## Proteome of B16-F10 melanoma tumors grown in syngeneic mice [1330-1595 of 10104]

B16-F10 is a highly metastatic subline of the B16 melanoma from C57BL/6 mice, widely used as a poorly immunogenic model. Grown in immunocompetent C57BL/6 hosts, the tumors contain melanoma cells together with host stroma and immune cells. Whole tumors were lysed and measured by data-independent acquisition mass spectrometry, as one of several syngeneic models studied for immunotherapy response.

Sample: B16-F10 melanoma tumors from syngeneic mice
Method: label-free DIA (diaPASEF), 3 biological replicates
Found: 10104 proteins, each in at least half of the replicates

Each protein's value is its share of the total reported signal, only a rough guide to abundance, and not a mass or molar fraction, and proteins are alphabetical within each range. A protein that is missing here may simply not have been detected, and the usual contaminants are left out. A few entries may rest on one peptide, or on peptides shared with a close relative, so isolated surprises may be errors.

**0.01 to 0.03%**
Abcb6 (ATP-binding cassette sub-family B member 6)
Acaa2 (3-ketoacyl-CoA thiolase, mitochondrial)
Acad11 (Acyl-CoA dehydrogenase family member 11)
Acad8 (Isobutyryl-CoA dehydrogenase, mitochondrial)
Acadsb (Short/branched chain specific acyl-CoA dehydrogenase, mitochondrial)
Acadvl (Very long-chain specific acyl-CoA dehydrogenase, mitochondrial)
Acat2 (Acetyl-CoA acetyltransferase, cytosolic)
Acsl1 (Long-chain-fatty-acid--CoA ligase 1)
Adam10 (Disintegrin and metalloproteinase domain-containing protein 10)
Adam9 (Disintegrin and metalloproteinase domain-containing protein 9)
Adrm1 (Proteasomal ubiquitin receptor ADRM1)
Agpat5 (1-acyl-sn-glycerol-3-phosphate acyltransferase epsilon)
Aldh3a2 (Aldehyde dehydrogenase family 3 member A2)
Aldh6a1 (Methylmalonate-semialdehyde/malonate-semialdehyde dehydrogenase [acylating], mitochondrial)
Alg10b (Dol-P-Glc:Glc(2)Man(9)GlcNAc(2)-PP-Dol alpha-1,2-glucosyltransferase)
Alg8 (Dolichyl pyrophosphate Glc1Man9GlcNAc2 alpha-1,3-glucosyltransferase)
Aoc3 (Amine oxidase [copper-containing] 3)
Ap1g1 (AP-1 complex subunit gamma-1)
Ap3d1 (AP-3 complex subunit delta-1)
Apoa4 (Apolipoprotein A-IV)
Arl6ip1 (ADP-ribosylation factor-like protein 6-interacting protein 1)
Arpc3 (Actin-related protein 2/3 complex subunit 3)
Atl3 (Atlastin-3)
Atxn10 (Ataxin-10)
Bag6 (Large proline-rich protein BAG6)
Bax (Apoptosis regulator BAX)
Bcas2 (Pre-mRNA-splicing factor SPF27)
Bcat2 (Branched-chain-amino-acid aminotransferase, mitochondrial)
Ca6 (Carbonic anhydrase 6)
Cacybp (Calcyclin-binding protein)
Camk2b (Calcium/calmodulin-dependent protein kinase type II subunit beta)
Cap1 (Adenylyl cyclase-associated protein 1)
Capn2 (Calpain-2 catalytic subunit)
Chchd4 (Mitochondrial intermembrane space import and assembly protein 40)
Chrna4 (Neuronal acetylcholine receptor subunit alpha-4)
Clic1 (Chloride intracellular channel protein 1)
Clint1 (Clathrin interactor 1)
Clpx (ATP-dependent clpX-like chaperone, mitochondrial)
Cnih4 (Protein cornichon homolog 4)
Cope (Coatomer subunit epsilon)
Cox20 (Cytochrome c oxidase assembly protein COX20, mitochondrial)
Cpsf6 (Cleavage and polyadenylation specificity factor subunit 6)
Cptp (Ceramide-1-phosphate transfer protein)
Creld1 (Protein disulfide isomerase Creld1)
Ctnna1 (Catenin alpha-1)
Dazap1 (DAZ-associated protein 1)
Ddt (D-dopachrome decarboxylase)
Ddx1 (ATP-dependent RNA helicase DDX1)
Derl2 (Derlin-2)
Dhodh (Dihydroorotate dehydrogenase (quinone), mitochondrial)
Dkc1 (H/ACA ribonucleoprotein complex subunit DKC1)
Dnmt1 (DNA (cytosine-5)-methyltransferase 1)
Dpysl4 (Dihydropyrimidinase-related protein 4)
Dstn (Destrin)
Dync1i2 (Cytoplasmic dynein 1 intermediate chain 2)
Dync1li1 (Cytoplasmic dynein 1 light intermediate chain 1)
Ebna1bp2 (Probable rRNA-processing protein EBP2)
Edc4 (Enhancer of mRNA-decapping protein 4)
Eif3g (Eukaryotic translation initiation factor 3 subunit G)
Eif3i (Eukaryotic translation initiation factor 3 subunit I)
Eif3m (Eukaryotic translation initiation factor 3 subunit M)
Eif4e (Eukaryotic translation initiation factor 4E)
Eif5b (Eukaryotic translation initiation factor 5B)
Epdr1 (Mammalian ependymin-related protein 1)
Esyt1 (Extended synaptotagmin-1)
F2 (Prothrombin)
Farsb (Phenylalanine--tRNA ligase beta subunit)
Fcgr2 (Low affinity immunoglobulin gamma Fc region receptor II)
Flii (Protein flightless-1 homolog)
G3bp2 (Ras GTPase-activating protein-binding protein 2)
Gart (Trifunctional purine biosynthetic protein adenosine-3)
Gba1 (Lysosomal acid glucosylceramidase)
Gdpd1 (Lysophospholipase D GDPD1)
Gk (Glycerol kinase)
Glmp (Glycosylated lysosomal membrane protein)
Glrx5 (Glutaredoxin-related protein 5, mitochondrial)
Gng10 (Guanine nucleotide-binding protein G(I)/G(S)/G(O) subunit gamma-10)
Gpx3 (Glutathione peroxidase 3)
Gpx4 (Phospholipid hydroperoxide glutathione peroxidase GPX4)
Hacd3 (Very-long-chain (3R)-3-hydroxyacyl-CoA dehydratase 3)
Has1 (Hyaluronan synthase 1)
Hax1 (HCLS1-associated protein X-1)
Hexa (Beta-hexosaminidase subunit alpha)
Hkdc1 (Hexokinase HKDC1)
Hprt1 (Hypoxanthine-guanine phosphoribosyltransferase)
Hspa13 (Heat shock 70 kDa protein 13)
Ide (Insulin-degrading enzyme)
Ighm (Immunoglobulin heavy constant mu)
Imp4 (U3 small nucleolar ribonucleoprotein protein IMP4)
Impa1 (Inositol monophosphatase 1)
Kng1 (Kininogen-1)
Lamb1 (Laminin subunit beta-1)
Lamtor2 (Ragulator complex protein LAMTOR2)
Lamtor5 (Ragulator complex protein LAMTOR5)
Ldah (Lipid droplet-associated hydrolase)
Lgals9 (Galectin-9)
Lmf2 (Lipase maturation factor 2)
Lnpk (Endoplasmic reticulum junction formation protein lunapark)
Lrpap1 (Alpha-2-macroglobulin receptor-associated protein)
Mat2a (S-adenosylmethionine synthase isoform type-2)
Mccc1 (Methylcrotonoyl-CoA carboxylase subunit alpha, mitochondrial)
Me2 (NAD-dependent malic enzyme, mitochondrial)
Mgat4b (Alpha-1,3-mannosyl-glycoprotein 4-beta-N-acetylglucosaminyltransferase B)
Mki67 (Proliferation marker protein Ki-67)
Mmut (Methylmalonyl-CoA mutase, mitochondrial)
Mpp1 (55 kDa erythrocyte membrane protein)
Mrpl22 (Large ribosomal subunit protein uL22m)
Mrpl23 (Large ribosomal subunit protein uL23m)
Mrpl37 (Large ribosomal subunit protein mL37)
Mrpl39 (Large ribosomal subunit protein mL39)
Mrpl46 (Large ribosomal subunit protein mL46)
Mrpl9 (Large ribosomal subunit protein bL9m)
Mrps22 (Small ribosomal subunit protein mS22)
Mrps23 (Small ribosomal subunit protein mS23)
Mrps27 (Small ribosomal subunit protein mS27)
Mrps6 (Small ribosomal subunit protein bS6m)
Mtcl1 (Microtubule cross-linking factor 1)
Mtpn (Myotrophin)
Myo1b (Unconventional myosin-Ib)
Naa15 (N-alpha-acetyltransferase 15, NatA auxiliary subunit)
Nampt (Nicotinamide phosphoribosyltransferase)
Nckap1 (Nck-associated protein 1)
Ndufa3 (NADH dehydrogenase [ubiquinone] 1 alpha subcomplex subunit 3)
Ndufb1 (NADH dehydrogenase [ubiquinone] 1 beta subcomplex subunit 1)
Nid1 (Nidogen-1)
Nup160 (Nuclear pore complex protein Nup160)
Nup35 (Nucleoporin NUP35)
Nup50 (Nuclear pore complex protein Nup50)
Nup88 (Nuclear pore complex protein Nup88)
Pacsin2 (Protein kinase C and casein kinase substrate in neurons protein 2)
Pcyox1l (Prenylcysteine oxidase 1-like)
Pdcd11 (Protein RRP5 homolog)
Pex14 (Peroxisomal membrane protein PEX14)
Pfdn2 (Prefoldin subunit 2)
Pgam5 (Serine/threonine-protein phosphatase PGAM5, mitochondrial)
Pigs (GPI-anchor transamidase component PIGS)
Plp2 (Proteolipid protein 2)
Pnpt1 (Polyribonucleotide nucleotidyltransferase 1, mitochondrial)
Poldip2 (Polymerase delta-interacting protein 2)
Polr2a (DNA-directed RNA polymerase II subunit RPB1)
Pom121 (Nuclear envelope pore membrane protein POM 121)
Ppif (Peptidyl-prolyl cis-trans isomerase F, mitochondrial)
Ppt2 (Lysosomal thioesterase PPT2)
Prdx4 (Peroxiredoxin-4)
Preb (Guanine nucleotide-exchange factor SEC12)
Prep (Prolyl endopeptidase)
Prickle1 (Prickle-like protein 1)
Prmt5 (Protein arginine N-methyltransferase 5)
Prpf38a (Pre-mRNA-splicing factor 38A)
Prpf6 (Pre-mRNA-processing factor 6)
Psmb3 (Proteasome subunit beta type-3)
Psmb5 (Proteasome subunit beta type-5)
Psmd14 (26S proteasome non-ATPase regulatory subunit 14)
Psmd2 (26S proteasome non-ATPase regulatory subunit 2)
Ptbp2 (Polypyrimidine tract-binding protein 2)
Ptbp3 (Polypyrimidine tract-binding protein 3)
Ptgds (Prostaglandin-H2 D-isomerase)
Pygb (Glycogen phosphorylase, brain form)
Rab11fip1 (Rab11 family-interacting protein 1)
Rab22a (Ras-related protein Rab-22A)
Rab43 (Ras-related protein Rab-43)
Rab5b (Ras-related protein Rab-5B)
Rab8b (Ras-related protein Rab-8B)
Rae1 (mRNA export factor)
Rbm17 (Splicing factor 45)
Rbm25 (RNA-binding protein 25)
Rhag (Ammonium transporter Rh type A)
Rhot1 (Mitochondrial Rho GTPase 1)
Romo1 (Reactive oxygen species modulator 1)
Rpf2 (Ribosome production factor 2 homolog)
Rpl36a (Large ribosomal subunit protein eL42)
Rps15 (Small ribosomal subunit protein uS19)
Rragb (Ras-related GTP-binding protein B)
Rragd (Ras-related GTP-binding protein D)
S100a6 (Protein S100-A6)
Scarb2 (Lysosome membrane protein 2)
Scd2 (Stearoyl-CoA desaturase 2)
Sco2 (Protein SCO2 homolog, mitochondrial)
Sec11c (Signal peptidase complex catalytic subunit SEC11C)
Selenbp1 (Methanethiol oxidase)
Selenof (Selenoprotein F)
Selenos (Selenoprotein S)
Sf1 (Splicing factor 1)
Sf3a2 (Splicing factor 3A subunit 2)
Sh3gl1 (Endophilin-A2)
Slc25a20 (Mitochondrial carnitine/acylcarnitine carrier protein)
Slc38a1 (Sodium-coupled neutral amino acid symporter 1)
Slirp (SRA stem-loop-interacting RNA-binding protein, mitochondrial)
Smarca4 (SWI/SNF-related matrix-associated actin-dependent regulator of chromatin subfamily A member 4)
Smpd1 (Sphingomyelin phosphodiesterase)
Smpd4 (Sphingomyelin phosphodiesterase 4)
Smurf1 (E3 ubiquitin-protein ligase SMURF1)
Snrpb2 (U2 small nuclear ribonucleoprotein B'')
Snw1 (SNW domain-containing protein 1)
Snx1 (Sorting nexin-1)
Snx15 (Sorting nexin-15)
Sparc (SPARC)
Sri (Sorcin)
Ssbp1 (Single-stranded DNA-binding protein, mitochondrial)
Steap3 (Metalloreductase STEAP3)
Stub1 (E3 ubiquitin-protein ligase CHIP)
Stx8 (Syntaxin-8)
Tagln2 (Transgelin-2)
Taldo1 (Transaldolase)
Tapbp (Tapasin)
Tapt1 (Transmembrane anterior posterior transformation protein 1)
Tbl3 (Transducin beta-like protein 3)
Tex2 (Testis-expressed protein 2)
Thoc2 (THO complex subunit 2)
Timm17b (Mitochondrial import inner membrane translocase subunit Tim17-B)
Timm22 (Mitochondrial import inner membrane translocase subunit Tim22)
Timm9 (Mitochondrial import inner membrane translocase subunit Tim9)
Tm4sf1 (Transmembrane 4 L6 family member 1)
Tmed1 (Transmembrane emp24 domain-containing protein 1)
Tmem160 (Transmembrane protein 160)
Tmem161b (Transmembrane protein 161B)
Tmem205 (Transmembrane protein 205)
Tmx4 (Thioredoxin-related transmembrane protein 4)
Tomm6 (Mitochondrial import receptor subunit TOM6 homolog)
Tpm2 (Tropomyosin beta chain)
Tram1 (Translocating chain-associated membrane protein 1)
Trnt1 (CCA tRNA nucleotidyltransferase 1, mitochondrial)
Tsn (Translin)
Ttr (Transthyretin)
Tubal3 (Tubulin alpha chain-like 3)
Tubb6 (Tubulin beta-6 chain)
Twf1 (Twinfilin-1)
Txndc12 (Thioredoxin domain-containing protein 12)
Tyrp1 (5,6-dihydroxyindole-2-carboxylic acid oxidase)
Uba2 (SUMO-activating enzyme subunit 2)
Ube2k (Ubiquitin-conjugating enzyme E2 K)
Ube2l3 (Ubiquitin-conjugating enzyme E2 L3)
Uso1 (General vesicular transport factor p115)
Utp18 (U3 small nucleolar RNA-associated protein 18 homolog)
Vav3 (Guanine nucleotide exchange factor VAV3)
Vma22 (Vacuolar ATPase assembly protein VMA22)
Vmp1 (Vacuole membrane protein 1)
Vps4b (Vacuolar protein sorting-associated protein 4B)
Wdr91 (WD repeat-containing protein 91)
Wls (Protein wntless homolog)
Xpnpep1 (Xaa-Pro aminopeptidase 1)
Xrcc6 (X-ray repair cross-complementing protein 6)
Zc3h11a (Zinc finger CCCH domain-containing protein 11A)

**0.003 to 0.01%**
Acot2 (Acyl-coenzyme A thioesterase 2, mitochondrial)
Arfgef2 (Brefeldin A-inhibited guanine nucleotide-exchange protein 2)
Armc10 (Armadillo repeat-containing protein 10)
Atxn2l (Ataxin-2-like protein)
Dnph1 (5-hydroxymethyl-dUMP N-hydrolase)
Ergic3 (Endoplasmic reticulum-Golgi intermediate compartment protein 3)
Mrpl43 (Large ribosomal subunit protein mL43)
Mrps15 (Small ribosomal subunit protein uS15m)
Myef2 (Myelin expression factor 2)
Nefh (Neurofilament heavy polypeptide)
Nudt5 (ADP-sugar pyrophosphatase)
Ola1 (Obg-like ATPase 1)
P2rx4 (P2X purinoceptor 4)
Pigt (GPI-anchor transamidase component PIGT)
Prc1 (Protein regulator of cytokinesis 1)
Rala (Ras-related protein Ral-A)
Rnps1 (RNA-binding protein with serine-rich domain 1)
Sardh (Sarcosine dehydrogenase, mitochondrial)
Stx18 (Syntaxin-18)
Timm29 (Mitochondrial import inner membrane translocase subunit Tim29)
Tnpo2 (Transportin-2)
U2af1l4 (Splicing factor U2AF 26 kDa subunit)
Znf207 (BUB3-interacting and GLEBS motif-containing protein ZNF207)